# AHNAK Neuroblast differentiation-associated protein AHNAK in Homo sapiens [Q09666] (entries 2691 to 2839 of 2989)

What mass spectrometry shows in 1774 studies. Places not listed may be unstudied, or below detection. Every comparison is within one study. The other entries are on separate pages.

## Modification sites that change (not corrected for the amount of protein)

  S5851 phosphorylation (Q09666): human skin-derived mast cells cultured from foreskin tissue | SCF (8 min) vs untreated | 3.8x lower (n=3)
  S5851 phosphorylation (Q09666): human skin-derived mast cells cultured from foreskin tissue | SCF (30 min) vs untreated | 7.1x lower (n=3)
  S5851 phosphorylation (Q09666): human SW-480 colorectal adenocarcinoma cells | LB-100 (4 µM, 12 h) vs untreated | 1.6x lower (n=4)
  S5851 phosphorylation (Q09666): human T24 bladder cancer cells | hypoxia and glucose deprivation vs normoxia and glucose-replete | 4.5x higher (n=3)
  S5854 phosphorylation (Q09666): human foreskin fibroblast HFF-1 cells | monkeypox virus infection (24 h) vs mock | 2.1x lower (n=5)
  S5854 phosphorylation (Q09666): human skin-derived mast cells cultured from skin | SCF (30 min) vs untreated | 4.8x lower (n=3)
  S5854 phosphorylation (Q09666): human skin-derived mast cells cultured from skin | SCF (8 min) vs untreated | 2.8x lower (n=3)
  S5854 phosphorylation (Q09666): human skin-derived mast cells cultured from foreskin tissue | SCF (30 min) vs untreated | 4.8x lower (n=3)
  S5854 phosphorylation (Q09666): human U251 glioblastoma cells | 10 µM ALGERNON (72 h) vs untreated | 1.5x lower (n=4)
  S5857 phosphorylation (Q09666): human A549 cells | HBSS starvation (1 h) vs fed DMEM | 2.1x higher (n=6)
  S5857 phosphorylation (Q09666): human BT-474 cells | 10% serum (10 min) vs untreated | 3.8x lower (n=4)
  S5857 phosphorylation (Q09666): human foreskin fibroblast HFF-1 cells | monkeypox virus infection (24 h) vs mock | 2.1x lower (n=5)
  S5857 phosphorylation (Q09666): human liver cancer cells | PIM3 overexpression vs control | 3.8x higher (n=3)
  S5857 phosphorylation (Q09666): human MCF7 breast cancer cells | EGF 5 nM (10 min) vs unstimulated in TAMR cells | 5.4x lower (n=3)
  S5857 phosphorylation (Q09666): human MIA PaCa-2 cells | 10% serum (10 min) vs untreated | 2.1x lower (n=4)
  S5857 phosphorylation (Q09666): human RPE1 epithelial cells | DYRK1B-SFB overexpression (doxycycline, 36 h) vs DYRK1B control line | 1.6x lower (n=2)
  S5857 phosphorylation (Q09666): human RPE-1 retinal pigment epithelial cells | DYRK1A(WT)-SFB overexpression vs parental | 1.7x lower (n=4)
  S5857 phosphorylation (Q09666): human skin-derived mast cells cultured from skin | SCF (30 min) vs untreated | 3.3x lower (n=3)
  S5857 phosphorylation (Q09666): human skin-derived mast cells cultured from foreskin tissue | SCF (30 min) vs untreated | 3.3x lower (n=3)
  S5857 phosphorylation (Q09666): human U251 glioblastoma cells | 10 µM ALGERNON (72 h) vs untreated | 1.6x lower (n=4)
  S5860 phosphorylation (Q09666): human PANC-1 pancreatic carcinoma cells | vvDD-IL2 vaccinia virus infection vs mock | 1.5x lower (n=4)
  S5863 phosphorylation (Q09666): human NCI-H358 lung cancer cells | MRTX1257 (24 h) vs DMSO | 2.2x higher (n=4)
  S5863 phosphorylation (Q09666): human RPE-1 retinal pigment epithelial cells | DYRK1A(WT)-SFB overexpression vs parental | 1.9x lower (n=4)
  S5863 phosphorylation (Q09666): human RPE-1 retinal pigment epithelial cells | kinase-dead DYRK1A(K188R)-SFB vs wild-type DYRK1A-SFB overexpression | 1.6x higher (n=4)
  S5864 phosphorylation (Q09666): human PANC-1 pancreatic carcinoma cells | vvDD-IL2 vaccinia virus infection vs mock | 1.3x higher (n=4)
  S5864 phosphorylation (Q09666): human retinal pigment epithelial cells | USP7 inhibitor (2 h) vs untreated | 1.6x higher (n=3)
  S5864 phosphorylation (Q09666): human retinal pigment epithelial cells | USP7 inhibitor (4 h) vs untreated | 2.4x higher (n=2)
  S5864 phosphorylation (Q09666): human retinal pigment epithelial cells | okadaic acid vs untreated | 1.4x lower (n=3)
  S5864 phosphorylation (Q09666): human RPE-1 retinal pigment epithelial cells | DYRK1A(WT)-SFB overexpression vs parental | 1.8x lower (n=4)
  S5864 phosphorylation (Q09666): human RPE-1 retinal pigment epithelial cells | kinase-dead DYRK1A(K188R)-SFB vs wild-type DYRK1A-SFB overexpression | 1.8x higher (n=4)
  S5865 phosphorylation (Q09666): human PANC-1 pancreatic carcinoma cells | vvDD-IL2 vaccinia virus infection vs mock | 1.4x higher (n=4)
  S5866 phosphorylation (Q09666): human NCI-H358 lung cancer cells | MRTX1257 (24 h) vs DMSO | 3.3x higher (n=4)
  S5866 phosphorylation (Q09666): human retinal pigment epithelial cells | okadaic acid vs untreated | 1.8x lower (n=3)
  S5867 phosphorylation (Q09666): human PANC-1 pancreatic carcinoma cells | vvDD-IL2 vaccinia virus infection vs mock | 1.3x higher (n=4)
  S5867 phosphorylation (Q09666): human retinal pigment epithelial cells | okadaic acid vs untreated | 2.5x lower (n=3)
  S5870 phosphorylation (Q09666): human NCI-H358 lung cancer cells | MRTX1257 (72 h) vs DMSO | 2.5x higher (n=4)
  S5870 phosphorylation (Q09666): human OVCAR5 ovarian cancer cells | cisplatin for 24 h vs untreated, V5-CT45 cells | 2.3x higher (n=4)
  S5870 phosphorylation (Q09666): human PANC-1 pancreatic carcinoma cells | vvDD-IL2 vaccinia virus infection vs mock | 1.4x higher (n=4)
  S5884 phosphorylation (Q09666): human cardiac myocytes (HCM) in culture | 10% serum (10 min) vs untreated | 1.8x lower (n=4)
  S5884 phosphorylation (Q09666): human ML-1 cells | 10% serum (10 min) vs untreated | 13x higher (n=4)
  S658 phosphorylation (Q09666): human retinal pigment epithelial cells | okadaic acid vs untreated | 2.3x higher (n=3)
  S691 phosphorylation (Q09666): human OVCAR5 ovarian cancer cells | cisplatin for 24 h vs untreated, V5 control cells | quantified only in V5 untreated (n=4)
  S698 phosphorylation (Q09666): human cardiac myocytes (HCM) in culture | 10% serum (10 min) vs untreated | 1.9x higher (n=4)
  S698 phosphorylation (Q09666): human DLD-1 cells | 10% serum (10 min) vs untreated | 2.4x higher (n=4)
  S698 phosphorylation (Q09666): human HaCaT cells | 10% serum (10 min) vs untreated | 3.9x higher (n=4)
  S698 phosphorylation (Q09666): human ML-1 cells | 10% serum (10 min) vs untreated | 7.1x higher (n=4)
  S781 phosphorylation (Q09666): human OVCAR-8 ovarian cancer cells | brigatinib (2.5 µM, 24 h) vs untreated | 1.7x lower (n=3)
  S793 phosphorylation (Q09666): human cardiac myocytes (HCM) in culture | 10% serum (10 min) vs untreated | 1.6x higher (n=4)
  S793 phosphorylation (Q09666): human OVCAR-8 ovarian cancer cells | brigatinib (2.5 µM, 24 h) vs untreated | 1.5x lower (n=3)
  S793 phosphorylation (Q09666): human retinal pigment epithelial cells | USP7 inhibitor (4 h) vs untreated | 1.4x higher (n=2)
  S793 phosphorylation (Q09666): human retinal pigment epithelial cells | okadaic acid vs untreated | 7.1x higher (n=3)
  S819 phosphorylation (Q09666): human BT-474 cells | 10% serum (10 min) vs untreated | 1.9x lower (n=4)
  S819 phosphorylation (Q09666): human NCI-H358 lung cancer cells | MRTX1257 (24 h) vs DMSO | 1.5x higher (n=4)
  S819 phosphorylation (Q09666): human ML-1 cells | 10% serum (10 min) vs untreated | 2.2x higher (n=4)
  S819 phosphorylation (Q09666): human OVCAR5 ovarian cancer cells | cisplatin for 24 h vs untreated, V5-CT45 cells | quantified only in CT45 untreated (n=4)
  S819 phosphorylation (Q09666): human PANC-1 pancreatic carcinoma cells | vvDD-IL2 vaccinia virus infection vs mock | 1.6x lower (n=4)
  S819 phosphorylation (Q09666): human retinal pigment epithelial cells | USP7 inhibitor (4 h) vs untreated | 1.7x higher (n=2)
  S819 phosphorylation (Q09666): human retinal pigment epithelial cells | okadaic acid vs untreated | 4.3x higher (n=3)
  S819 phosphorylation (Q09666): human RPE1 epithelial cells | DYRK1B-SFB overexpression (doxycycline, 36 h) vs DYRK1B control line | 1.9x higher (n=2)
  S856 phosphorylation (Q09666): human PANC-1 pancreatic carcinoma cells | vvDD-IL2 vaccinia virus infection vs mock | 1.5x higher (n=4)
  S886 phosphorylation (Q09666): human OVCAR5 ovarian cancer cells | cisplatin for 24 h vs untreated, V5 control cells | quantified only in V5 untreated (n=4)
  S886 phosphorylation (Q09666): human OVCAR5 ovarian cancer cells | cisplatin for 24 h vs untreated, V5-CT45 cells | quantified only in CT45 untreated (n=4)
  S886 phosphorylation (Q09666): human PANC-1 pancreatic carcinoma cells | vvDD-IL2 vaccinia virus infection vs mock | 1.4x lower (n=4)
  S93 phosphorylation (Q09666): human HCT116 cells | Salmonella infection (2 h) vs uninfected | 1.7x higher (n=3)
  S93 phosphorylation (Q09666): left ventricle myocardium of adult humans | advanced heart failure vs non-failing control | 1.7x higher (n=8)
  S93 phosphorylation (Q09666): human HMEC-1 microvascular endothelial cells | calcium ionophore-derived EVs (30 min) vs PBS | 2.6x higher (n=3)
  S93 phosphorylation (Q09666): human MM.1S multiple myeloma cells | 18 nM carfilzomib (24 h) vs DMSO | 72x higher (n=3)
  S93 phosphorylation (Q09666): human retinal pigment epithelial cells | USP7 inhibitor (2 h) vs untreated | 1.5x higher (n=3)
  S93 phosphorylation (Q09666): human retinal pigment epithelial cells | USP7 inhibitor (4 h) vs untreated | 1.6x higher (n=2)
  S93 phosphorylation (Q09666): human RPE-1 retinal pigment epithelial cells | DYRK1A(WT)-SFB overexpression vs parental | 1.4x higher (n=4)
  S93 phosphorylation (Q09666): human RPE-1 retinal pigment epithelial cells | kinase-dead DYRK1A(K188R)-SFB vs wild-type DYRK1A-SFB overexpression | 1.5x lower (n=4)
  S93 phosphorylation (Q09666): differentiated human SGBS adipocytes at day 12 | 2 µM rosiglitazone vs solvent control | 3.8x lower (n=4)
  S93 phosphorylation (Q09666): differentiated human SGBS adipocytes at day 12 vs human SGBS preadipocytes | differentiated adipocytes (solvent) vs preadipocytes | 2.4x higher (n=4)
  S93 phosphorylation (Q09666): human SH-SY5Y neuroblastoma cells stably expressing TrkB | trametinib plus gefitinib pretreatment vs no inhibitor, both stimulated with BDNF for 45 min | 1.6x lower (n=3)
  S93 phosphorylation (Q09666): human SW837 colorectal cancer cells | MRTX1257 (72 h) vs DMSO | 1.4x higher (n=4)
  S93 phosphorylation (Q09666): human T24 bladder cancer cells | hypoxia and glucose deprivation vs normoxia and glucose-replete | 4.6x lower (n=3)
  S93 phosphorylation (Q09666): CMAS knockout THP-1 macrophages stimulated with LPS | lipid-tethered Siglec-9 glycopolypeptide vs vehicle, both with LPS for 5 min | 1.4x higher (n=3)
  S93 phosphorylation (Q09666): human U251 glioblastoma cells | 10 µM ALGERNON (72 h) vs untreated | 2x lower (n=4)
  S93 phosphorylation (Q09666): human U2OS osteosarcoma cells | ionizing irradiation vs untreated, RNA-Bee lysis | 1.5x higher (n=3)
  S947 phosphorylation (Q09666): human HaCaT cells | 10% serum (10 min) vs untreated | 1.9x higher (n=4)
  S947 phosphorylation (Q09666): human HepG2 cells | 10% serum (10 min) vs untreated | 16x higher (n=4)
  S947 phosphorylation (Q09666): human ML-1 cells | 10% serum (10 min) vs untreated | 3.4x higher (n=4)
  T1192 phosphorylation (Q09666): human PANC-1 pancreatic carcinoma cells | vvDD-IL2 vaccinia virus infection vs mock | 1.8x lower (n=4)
  T158 phosphorylation (Q09666): human BT-474 cells | 10% serum (10 min) vs untreated | 2.5x lower (n=4)
  T158 phosphorylation (Q09666): human cardiac myocytes (HCM) in culture | 10% serum (10 min) vs untreated | 1.7x higher (n=4)
  T158 phosphorylation (Q09666): human DLD-1 cells | 10% serum (10 min) vs untreated | 1.9x higher (n=4)
  T158 phosphorylation (Q09666): human HaCaT cells | 10% serum (10 min) vs untreated | 1.9x higher (n=4)
  T158 phosphorylation (Q09666): human ML-1 cells | 10% serum (10 min) vs untreated | 2.4x higher (n=4)
  T158 phosphorylation (Q09666): human PANC-1 pancreatic carcinoma cells | vvDD-IL2 vaccinia virus infection vs mock | 1.7x lower (n=4)
  T158 phosphorylation (Q09666): differentiated human SGBS adipocytes at day 12 | 2 µM rosiglitazone vs solvent control | 3.1x lower (n=4)
  T158 phosphorylation (Q09666): differentiated human SGBS adipocytes at day 12 vs human SGBS preadipocytes | differentiated adipocytes (solvent) vs preadipocytes | 4.5x higher (n=4)
  T1750 phosphorylation (Q09666): human retinal pigment epithelial cells | okadaic acid vs untreated | 3x higher (n=3)
  T1885 phosphorylation (Q09666): human PANC-1 pancreatic carcinoma cells | vvDD-IL2 vaccinia virus infection vs mock | 1.5x higher (n=4)
  T218 phosphorylation (Q09666): human 59M ovarian cancer cells | CT45 siRNA vs control siRNA, carboplatin | 7.9x higher (n=4)
  T218 phosphorylation (Q09666): human RPE1 epithelial cells | DYRK1B-SFB overexpression (doxycycline, 36 h) vs DYRK1B control line | 2.2x lower (n=2)
  T218 phosphorylation (Q09666): differentiated human SGBS adipocytes at day 12 | 2 µM rosiglitazone vs solvent control | 1.8x lower (n=4)
  T218 phosphorylation (Q09666): human skin-derived mast cells cultured from skin | SCF (30 min) vs untreated | 3.8x higher (n=3)
  T218 phosphorylation (Q09666): human skin-derived mast cells cultured from foreskin tissue | SCF (30 min) vs untreated | 3.8x higher (n=3)
  T218 phosphorylation (Q09666): human U2OS cells | SP600125 (10 µM, 48 h) vs DMSO | 1.4x lower (n=3)
  T247 phosphorylation (Q09666): human ML-1 cells | 10% serum (10 min) vs untreated | 2.2x lower (n=4)
  T2845 phosphorylation (Q09666): human MIA PaCa-2 pancreatic cancer cells | MRTX1257 (24 h) vs DMSO | 2.2x lower (n=4)
  T2845 phosphorylation (Q09666): human retinal pigment epithelial cells | okadaic acid vs untreated | 6x higher (n=3)
  T324 phosphorylation (Q09666): human PANC-1 pancreatic carcinoma cells | vvDD-IL2 vaccinia virus infection vs mock | 1.5x lower (n=4)
  T3366 phosphorylation (Q09666): human coronary artery endothelial cells in culture | VEGFA (15 min) vs untreated | quantified only in VEGFA 15 min (n=4)
  T3366 phosphorylation (Q09666): human HMEC-1 microvascular endothelial cells | calcium ionophore-derived EVs (30 min) vs PBS | 1.5x higher (n=3)
  T3366 phosphorylation (Q09666): human retinal pigment epithelial cells | USP7 inhibitor (2 h) vs untreated | 2x higher (n=3)
  T3366 phosphorylation (Q09666): human retinal pigment epithelial cells | USP7 inhibitor (4 h) vs untreated | 1.5x higher (n=2)
  T3366 phosphorylation (Q09666): human retinal pigment epithelial cells | okadaic acid vs untreated | 11x higher (n=3)
  T3716 phosphorylation (Q09666): human 5637 bladder cancer cells | hypoxia and glucose deprivation vs normoxia and glucose-replete | 2.9x higher (n=3)
  T3716 phosphorylation (Q09666): human BT-474 cells | 10% serum (10 min) vs untreated | 1.9x higher (n=4)
  T3716 phosphorylation (Q09666): human cardiac myocytes (HCM) in culture | 10% serum (10 min) vs untreated | 2.3x higher (n=4)
  T3716 phosphorylation (Q09666): human DLD-1 cells | 10% serum (10 min) vs untreated | 1.6x higher (n=4)
  T3716 phosphorylation (Q09666): human HaCaT cells | 10% serum (10 min) vs untreated | 4.6x higher (n=4)
  T3716 phosphorylation (Q09666): human HCT116 cells | Salmonella infection (30 min) vs uninfected | 1.7x higher (n=3)
  T3716 phosphorylation (Q09666): human HCT116 cells | Salmonella infection (2 h) vs uninfected | 1.8x higher (n=3)
  T3716 phosphorylation (Q09666): human ML-1 cells | 10% serum (10 min) vs untreated | 3x higher (n=4)
  T3716 phosphorylation (Q09666): human PANC-1 pancreatic carcinoma cells | vvDD-IL2 vaccinia virus infection vs mock | 1.8x higher (n=4)
  T3716 phosphorylation (Q09666): human retinal pigment epithelial cells | USP7 inhibitor (2 h) vs untreated | 1.4x higher (n=3)
  T3716 phosphorylation (Q09666): human retinal pigment epithelial cells | USP7 inhibitor (4 h) vs untreated | 1.5x higher (n=2)
  T3716 phosphorylation (Q09666): human retinal pigment epithelial cells | okadaic acid vs untreated | 5.3x higher (n=3)
  T3716 phosphorylation (Q09666): human RPE-1 retinal pigment epithelial cells | DYRK1A(WT)-SFB overexpression vs parental | 1.7x lower (n=4)
  T3716 phosphorylation (Q09666): human RPE-1 retinal pigment epithelial cells | kinase-dead DYRK1A(K188R)-SFB vs wild-type DYRK1A-SFB overexpression | 1.5x higher (n=4)
  T3716 phosphorylation (Q09666): differentiated human SGBS adipocytes at day 12 | 2 µM rosiglitazone vs solvent control | 3.2x lower (n=4)
  T3716 phosphorylation (Q09666): differentiated human SGBS adipocytes at day 12 vs human SGBS preadipocytes | differentiated adipocytes (solvent) vs preadipocytes | 2x higher (n=4)
  T3716 phosphorylation (Q09666): human SW-480 colorectal adenocarcinoma cells | LB-100 (4 µM, 12 h) vs untreated | 2.6x higher (n=4)
  T3716 phosphorylation (Q09666): human U937 cells (control clones) | TNF (15 min) vs untreated | 3.4x higher (n=7)
  T38 phosphorylation (Q09666): human retinal pigment epithelial cells | USP7 inhibitor (4 h) vs untreated | 1.7x higher (n=2)
  T4100 phosphorylation (Q09666): human 5637 bladder cancer cells | hypoxia and glucose deprivation vs normoxia and glucose-replete | 3.2x higher (n=3)
  T4100 phosphorylation (Q09666): human ACHN kidney cancer cells with RICTOR shRNA vs human ACHN kidney cancer cells with scrambled shRNA | RICTOR shRNA vs scrambled shRNA, both not irradiated | 5.5x higher (n=4)
  T4100 phosphorylation (Q09666): human BT-474 cells | 10% serum (10 min) vs untreated | 3.2x higher (n=4)
  T4100 phosphorylation (Q09666): human cardiac myocytes (HCM) in culture | 10% serum (10 min) vs untreated | 2.8x higher (n=4)
  T4100 phosphorylation (Q09666): human coronary artery endothelial cells in culture | VEGFA (25 ng/ml, 15 min) vs untreated | 3.4x higher (n=4)
  T4100 phosphorylation (Q09666): human DLD-1 cells | 10% serum (10 min) vs untreated | 3x higher (n=4)
  T4100 phosphorylation (Q09666): human HaCaT cells | 10% serum (10 min) vs untreated | 2.4x higher (n=4)
  T4100 phosphorylation (Q09666): human ML-1 cells | 10% serum (10 min) vs untreated | 3.9x higher (n=4)
  T4100 phosphorylation (Q09666): human PANC-1 pancreatic carcinoma cells | vvDD-IL2 vaccinia virus infection vs mock | 1.9x higher (n=4)
  T4100 phosphorylation (Q09666): human retinal pigment epithelial cells | USP7 inhibitor (2 h) vs untreated | 1.5x higher (n=3)
  T4100 phosphorylation (Q09666): human retinal pigment epithelial cells | USP7 inhibitor (4 h) vs untreated | 1.8x higher (n=2)
  T4100 phosphorylation (Q09666): human retinal pigment epithelial cells | okadaic acid vs untreated | 5x higher (n=3)
  T4100 phosphorylation (Q09666): human RPE1 epithelial cells | DYRK1B-SFB overexpression (doxycycline, 36 h) vs DYRK1B control line | 1.4x lower (n=2)
  T4100 phosphorylation (Q09666): human RPE-1 retinal pigment epithelial cells | DYRK1A(WT)-SFB overexpression vs parental | 1.5x lower (n=4)
  T4100 phosphorylation (Q09666): human RPE-1 retinal pigment epithelial cells | kinase-dead DYRK1A(K188R)-SFB vs wild-type DYRK1A-SFB overexpression | 1.6x higher (n=4)
  T4100 phosphorylation (Q09666): differentiated human SGBS adipocytes at day 12 | 2 µM rosiglitazone vs solvent control | 3.5x lower (n=4)
  T4100 phosphorylation (Q09666): differentiated human SGBS adipocytes at day 12 vs human SGBS preadipocytes | differentiated adipocytes (solvent) vs preadipocytes | 2.2x higher (n=4)
  T4100 phosphorylation (Q09666): human skin-derived mast cells cultured from skin | SCF (8 min) vs untreated | 2.2x higher (n=3)
  T4100 phosphorylation (Q09666): human skin-derived mast cells cultured from skin | SCF (30 min) vs untreated | 2x higher (n=3)
  T4100 phosphorylation (Q09666): human skin-derived mast cells cultured from foreskin tissue | SCF (8 min) vs untreated | 2.2x higher (n=3)
  T4100 phosphorylation (Q09666): human skin-derived mast cells cultured from foreskin tissue | SCF (30 min) vs untreated | 2x higher (n=3)
  T4100 phosphorylation (Q09666): human SW-480 colorectal adenocarcinoma cells | LB-100 (4 µM, 12 h) vs untreated | 2.1x higher (n=4)